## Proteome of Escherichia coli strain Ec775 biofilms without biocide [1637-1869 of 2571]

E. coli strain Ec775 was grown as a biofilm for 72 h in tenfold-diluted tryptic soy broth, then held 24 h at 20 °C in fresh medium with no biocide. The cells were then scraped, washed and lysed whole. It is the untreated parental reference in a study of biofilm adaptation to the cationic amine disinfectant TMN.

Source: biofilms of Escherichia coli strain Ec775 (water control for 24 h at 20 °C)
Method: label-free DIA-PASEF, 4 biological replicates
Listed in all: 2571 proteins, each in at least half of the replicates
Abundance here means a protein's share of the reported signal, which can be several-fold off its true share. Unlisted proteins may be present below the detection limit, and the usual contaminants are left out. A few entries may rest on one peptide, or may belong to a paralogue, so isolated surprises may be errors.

HTH-type transcriptional repressor AllR (allR): 44 ppm; Uncharacterized HTH-type transcriptional regulator YcjW (ycjW): 44 ppm; Intermembrane phospholipid transport system binding protein MlaB (mlaB): 44 ppm; Uncharacterized protein YbfE (ybfE): 44 ppm; Kdo(2)-lipid A phosphoethanolamine 7''-transferase (eptB): 44 ppm; Phenylacetic acid degradation protein PaaY (paaY): 44 ppm; Endonuclease III (nth): 43 ppm; Deoxyribose operon repressor (deoR): 43 ppm; Uncharacterized ferredoxin-like protein YdhX (ydhX): 43 ppm; L-amino acid N-acyltransferase MnaT (mnaT): 43 ppm.
4-diphosphocytidyl-2-C-methyl-D-erythritol kinase (ispE): 43 ppm; Inner membrane protein YgfX (ygfX): 43 ppm; Phosphate regulon transcriptional regulatory protein PhoB (phoB): 43 ppm; Inner membrane protein YecN (yecN): 43 ppm; Hydroxycarboxylate dehydrogenase B (hcxB): 43 ppm; Phosphoglycerol transferase I (mdoB): 43 ppm; HTH-type transcriptional repressor NanR (nanR): 43 ppm; Guanosine-inosine kinase (gsk): 42 ppm; Oligopeptide transport system permease protein OppB (oppB): 42 ppm; 2-dehydropantoate 2-reductase (panE): 42 ppm.
Transcription elongation factor GreB (greB): 42 ppm; tRNA 2-selenouridine synthase (selU): 42 ppm; tRNA threonylcarbamoyladenosine biosynthesis protein TsaB (tsaB): 42 ppm; Phosphogluconate dehydratase (edd): 42 ppm; 1,6-anhydro-N-acetylmuramyl-L-alanine amidase AmpD (ampD): 42 ppm; Uxu operon transcriptional regulator (uxuR): 42 ppm; HTH-type transcriptional regulator IlvY (ilvY): 42 ppm; Inner membrane protein YqjE (yqjE): 42 ppm, detected in 2 of 4; Sulfur acceptor protein CsdE (csdE): 41 ppm; sn-glycerol-3-phosphate import ATP-binding protein UgpC (ugpC): 41 ppm.
NAD-capped RNA hydrolase NudC (nudC): 41 ppm; Cardiolipin synthase B (clsB): 41 ppm; DNA translocase FtsK (ftsK): 41 ppm; Lipopolysaccharide glucosyltransferase WaaO (waaO): 41 ppm; tRNA-dihydrouridine(16) synthase (dusC): 41 ppm; Magnesium-transporting ATPase, P-type 1 (mgtA): 41 ppm; Transcriptional regulatory protein BtsR (btsR): 41 ppm; UPF0178 protein YaiI (yaiI): 41 ppm; Oxygen-independent coproporphyrinogen III oxidase (hemN): 41 ppm; Sensory histidine kinase/phosphatase NtrB (glnL): 41 ppm.
Ribose operon repressor (rbsR): 41 ppm; Blue light- and temperature-regulated antirepressor BluF (bluF): 41 ppm; DNA polymerase III subunit delta (holA): 41 ppm; Uncharacterized protein YfhG (yfhG): 41 ppm; Regulatory protein AsnC (asnC): 41 ppm; Glycosyl hydrolase DigH (digH): 41 ppm; Ribosomal RNA dihydrouridine synthase (rdsA): 40 ppm; Uncharacterized protein YnjH (ynjH): 40 ppm; Low affinity potassium transport system protein Kup (kup): 40 ppm; Glycogen debranching enzyme (glgX): 40 ppm.
Methylglyoxal reductase DkgB (dkgB): 40 ppm; HTH-type transcriptional regulator cbl (cbl): 40 ppm; Putative anti-FlhC(2)FlhD(4) factor YdiV (ydiV): 40 ppm; DNA gyrase inhibitor (sbmC): 40 ppm; S-adenosylmethionine:tRNA ribosyltransferase-isomerase (queA): 40 ppm; Zinc/cadmium/lead-transporting P-type ATPase (zntA): 40 ppm; 2-dehydro-3-deoxygluconokinase (kdgK): 40 ppm; Holliday junction branch migration complex subunit RuvB (ruvB): 40 ppm; Putrescine aminotransferase (patA): 40 ppm; Uncharacterized protein YidQ (yidQ): 40 ppm.
Murein hydrolase activator EnvC (envC): 40 ppm; Probable alcohol dehydrogenase (yiaY): 40 ppm; Thymidine kinase (tdk): 40 ppm; Probable cyclic di-GMP phosphodiesterase PdeB (pdeB): 40 ppm; Uncharacterized protein YieK (yieK): 40 ppm; Chemotaxis protein CheA (cheA): 40 ppm; Gamma-glutamylputrescine oxidoreductase (puuB): 39 ppm; UPF0260 protein YcgN (ycgN): 39 ppm; tRNA threonylcarbamoyladenosine dehydratase (tcdA): 39 ppm; tRNA dimethylallyltransferase (miaA): 39 ppm.
Methylglyoxal reductase YeaE (yeaE): 39 ppm; Fertility inhibition protein (finO): 39 ppm; Putative dehydratase subunit YjiM (yjiM): 39 ppm; Uncharacterized protein YejA (yejA): 39 ppm; D-xylose-binding periplasmic protein (xylF): 39 ppm; Formate hydrogenlyase subunit 4 (hycD): 39 ppm; Arabinose 5-phosphate isomerase KdsD (kdsD): 39 ppm; HTH-type transcriptional regulator GalS (galS): 39 ppm; Uncharacterized amino-acid ABC transporter ATP-binding protein YhdZ (yhdZ): 39 ppm; Uncharacterized protein YcfL (ycfL): 39 ppm.
Aldehyde reductase Ahr (ahr): 39 ppm; Regulator of RpoS (rssB): 39 ppm; HTH-type transcriptional regulator EbgR (ebgR): 38 ppm; Chemotaxis protein CheY (cheY): 38 ppm; Undecaprenyl-phosphate alpha-N-acetylglucosaminyl 1-phosphate transferase (wecA): 38 ppm; Methylated-DNA--protein-cysteine methyltransferase (ogt): 38 ppm; Formate dehydrogenase, cytochrome b556(fdo) subunit (fdoI): 38 ppm; Putative uric acid sigma-54-dependent transcriptional regulator UacR (uacR): 38 ppm; Protein TusC (tusC): 38 ppm; HTH-type transcriptional regulator ZntR (zntR): 38 ppm.
Putative xanthine dehydrogenase FAD-binding subunit XdhB (xdhB): 37 ppm; Thiamine-binding periplasmic protein (thiB): 37 ppm; Translocation and assembly module subunit TamB (tamB): 37 ppm; HTH-type transcriptional regulator DctR (dctR): 37 ppm; Medium/long-chain acyl-CoA thioesterase YigI (yigI): 37 ppm; D-ribose pyranase (rbsD): 37 ppm; Low-affinity putrescine importer PlaP (plaP): 37 ppm; Uncharacterized acetyltransferase YdcK (ydcK): 37 ppm; Uncharacterized protein YfeC (yfeC): 37 ppm; Lipid A biosynthesis lauroyltransferase (lpxL): 36 ppm.
Peptidoglycan D,D-transpeptidase FtsI (ftsI): 36 ppm; Probable dimethyl sulfoxide reductase chain YnfF (ynfF): 36 ppm; HTH-type transcriptional dual regulator CecR (cecR): 36 ppm; Putative L,D-transpeptidase YafK (yafK): 36 ppm; Uncharacterized protein YjiN (yjiN): 36 ppm; Universal stress protein C (uspC): 36 ppm; Aminoalkylphosphonate N-acetyltransferase (phnO): 36 ppm; Uncharacterized protein YjiL (yjiL): 36 ppm; Putative protein IntB (intB): 36 ppm; Nucleoid occlusion factor SlmA (slmA): 36 ppm.
D-alanyl-D-alanine carboxypeptidase DacB (dacB): 35 ppm; Argininosuccinate lyase (argH): 35 ppm; Uncharacterized protein YcbX (ycbX): 35 ppm; UPF0098 protein YbhB (ybhB): 35 ppm; Lactoylglutathione lyase (gloA): 35 ppm; Ribose import ATP-binding protein RbsA (rbsA): 35 ppm; Lipopolysaccharide core heptose(II) kinase WaaY (waaY): 35 ppm; Biotin sulfoxide reductase (bisC): 35 ppm; Flagellar hook-associated protein 1 (flgK): 35 ppm; Sensor protein BasS (basS): 35 ppm.
Glyoxylate/hydroxypyruvate reductase A (ghrA): 35 ppm; 4'-phosphopantetheinyl transferase AcpT (acpT): 34 ppm; Protein SanA (sanA): 34 ppm; Succinate semialdehyde dehydrogenase [NAD(P)+] Sad (sad): 34 ppm; tRNA threonylcarbamoyladenosine biosynthesis protein TsaE (tsaE): 34 ppm; DNA-binding transcriptional repressor Mlc (mlc): 34 ppm; Bifunctional protein TrpGD (trpGD): 34 ppm; Thiosulfate sulfurtransferase PspE (pspE): 34 ppm, detected in 3 of 4; Ribonuclease HII (rnhB): 34 ppm; dTDP-fucosamine acetyltransferase (wecD): 34 ppm.
Acetyltransferase YpeA (ypeA): 34 ppm; Cellulose synthase catalytic subunit [UDP-forming] (bcsA): 34 ppm; Isocitrate dehydrogenase kinase/phosphatase (aceK): 34 ppm; 23S rRNA (uracil(1939)-C(5))-methyltransferase RlmD (rlmD): 33 ppm; Uncharacterized protein YacC (yacC): 33 ppm; Inner membrane protein YccS (yccS): 33 ppm; Protein YmcF (ymcF): 33 ppm; Diguanylate cyclase DosC (dosC): 33 ppm; Ribonuclease I (rna): 33 ppm; Protein GnsA (gnsA): 33 ppm, detected in 3 of 4.
Putative dimethyl sulfoxide reductase chain YnfE (ynfE): 33 ppm; Endolytic murein transglycosylase (mltG): 33 ppm; Inhibitor of g-type lysozyme (pliG): 33 ppm; Putrescine export system permease protein SapB (sapB): 33 ppm; tRNA pseudouridine synthase C (truC): 33 ppm; UDP-glucose 6-dehydrogenase (ugd): 33 ppm; Cytochrome c-type biogenesis protein CcmE (ccmE): 33 ppm; HTH-type transcriptional repressor ComR (comR): 33 ppm; Uncharacterized oxidoreductase YeiQ (yeiQ): 33 ppm; UPF0716 protein FxsA (fxsA): 33 ppm.
Signal transduction protein PmrD (pmrD): 33 ppm; DNA polymerase III subunit alpha (dnaE): 32 ppm; Bifunctional protein PaaZ (paaZ): 32 ppm; Uncharacterized protein YniB (yniB): 32 ppm; USG-1 protein (usg): 32 ppm; Peptidoglycan D,D-transpeptidase MrdA (mrdA): 32 ppm; Nitrate/nitrite transporter NarU (narU): 32 ppm; Sodium-potassium/proton antiporter ChaA (chaA): 32 ppm, detected in 3 of 4; Sensor protein PhoQ (phoQ): 32 ppm; RNA-splicing ligase RtcB (rtcB): 32 ppm.
Putative xanthine dehydrogenase iron-sulfur-binding subunit XdhC (xdhC): 32 ppm; Flavohemoprotein (hmp): 32 ppm; Glycolate oxidase subunit GlcE (glcE): 32 ppm; Protein Syd (syd): 32 ppm; 5,10-methylenetetrahydrofolate reductase (metF): 32 ppm; Probable fructoselysine utilization operon transcriptional repressor (frlR): 32 ppm; Cysteine desulfuration protein SufE (sufE): 32 ppm; Molybdenum cofactor guanylyltransferase (mobA): 32 ppm; Sensor histidine kinase EnvZ (envZ): 31 ppm; Deoxyguanosinetriphosphate triphosphohydrolase (dgt): 31 ppm.
5-amino-6-(5-phospho-D-ribitylamino)uracil phosphatase YbjI (ybjI): 31 ppm; Bifunctional ligase/repressor BirA (birA): 31 ppm; Transcriptional regulatory protein DpiA (dpiA): 31 ppm; Flagellar hook-associated protein 2 (fliD): 31 ppm, detected in 2 of 4; NADH-quinone oxidoreductase subunit M (nuoM): 31 ppm, detected in 2 of 4; 1,4-dihydroxy-2-naphthoyl-CoA hydrolase (menI): 31 ppm; DNA gyrase inhibitor YacG (yacG): 31 ppm; Insertion element IS150 protein InsJ (insJ): 31 ppm, detected in 3 of 4; Uncharacterized protein YfcL (yfcL): 31 ppm; Trp operon repressor (trpR): 31 ppm.
Protein rof (rof): 31 ppm; Uncharacterized protein YbdF (ybdF): 31 ppm; Leucyl/phenylalanyl-tRNA--protein transferase (aat): 31 ppm; Uncharacterized protein YbhP (ybhP): 31 ppm; Heat shock protein 15 (hslR): 31 ppm; Protein YnjB (ynjB): 31 ppm; Transcriptional regulatory protein DcuR (dcuR): 30 ppm; Threonine/serine transporter ThrP (thrP): 30 ppm; Uncharacterized protein YbcK (ybcK): 30 ppm; Beta-lactamase (ampC): 30 ppm.
Murein tetrapeptide carboxypeptidase (ldcA): 30 ppm; Putrescine export system ATP-binding protein SapF (sapF): 30 ppm; Nitrate/nitrite response regulator protein NarP (narP): 30 ppm; Proofreading thioesterase EntH (entH): 30 ppm; Nitrate/nitrite sensor protein NarX (narX): 30 ppm; DNA-3-methyladenine glycosylase 1 (tag): 30 ppm; UPF0257 lipoprotein YnfC (ynfC): 30 ppm; Voltage-gated potassium channel Kch (kch): 30 ppm; Uncharacterized protein YafS (yafS): 30 ppm; Adenine DNA glycosylase (mutY): 30 ppm.
Thiosulfate sulfurtransferase YgaP (ygaP): 30 ppm; Flagellar brake protein YcgR (ycgR): 30 ppm; Uncharacterized protein YaeR (yaeR): 30 ppm, detected in 3 of 4; Flavodoxin/ferredoxin--NADP reductase (fpr): 30 ppm; 1-deoxy-D-xylulose 5-phosphate reductoisomerase (dxr): 30 ppm; KDP operon transcriptional regulatory protein KdpE (kdpE): 30 ppm; Oxygen-insensitive NADPH nitroreductase (nfsA): 30 ppm; 5'/3'-nucleotidase SurE (surE): 30 ppm; UPF0053 inner membrane protein YfjD (yfjD): 30 ppm; Inner membrane protein YccF (yccF): 30 ppm.
Hydrogenase 2 maturation protease (hybD): 30 ppm; Uncharacterized HTH-type transcriptional regulator YijO (yijO): 30 ppm; Flagellar motor switch protein FliG (fliG): 30 ppm; Putative membrane protein IgaA homolog (yrfF): 29 ppm; 5'-3' exoribonuclease Rnm (rnm): 29 ppm; Hydrogenase maturation factor HypA (hypA): 29 ppm; L-aspartate oxidase (nadB): 29 ppm; Phosphate-specific transport system accessory protein PhoU (phoU): 29 ppm; Carbon storage regulator (csrA): 29 ppm; Acetylornithine deacetylase (argE): 29 ppm.
Anaerobic ribonucleoside-triphosphate reductase (nrdD): 29 ppm; Putrescine export system ATP-binding protein SapD (sapD): 29 ppm; Uncharacterized protein YcjY (ycjY): 29 ppm; UPF0225 protein YchJ (ychJ): 29 ppm; [Ribosomal protein bS18]-alanine N-acetyltransferase (rimI): 29 ppm; Anaerobic glycerol-3-phosphate dehydrogenase subunit C (glpC): 29 ppm; Anthranilate synthase component 1 (trpE): 29 ppm; HTH-type transcriptional regulator GadW (gadW): 29 ppm; Inner membrane protein YohD (yohD): 29 ppm; Uroporphyrinogen-III synthase (hemD): 29 ppm.
Uncharacterized protein YibQ (yibQ): 29 ppm; Inner membrane protein YphA (yphA): 29 ppm; Fe(2+) transporter FeoB (feoB): 28 ppm.